Title: FARSB Phenylalanine--tRNA ligase beta subunit, Canis lupus [F6XQ20]

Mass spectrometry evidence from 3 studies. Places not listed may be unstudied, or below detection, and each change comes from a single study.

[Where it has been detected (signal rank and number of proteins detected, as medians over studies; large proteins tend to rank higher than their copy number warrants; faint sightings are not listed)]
- SI-6 cells (Canis lupus familiaris with Influenza A virus) [#480 of 1300 (1 study)]
- MDCK cells (Canis lupus familiaris with Influenza A virus) [#530 of 1300 (1 study)]
- endothelial colony-forming cells [#2100 of 7200 (1 study)]

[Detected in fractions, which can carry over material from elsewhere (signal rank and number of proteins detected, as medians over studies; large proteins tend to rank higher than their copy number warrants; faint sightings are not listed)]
- dog uterine stromal cells, extracellular vesicles [#570 of 2200 (1 study)]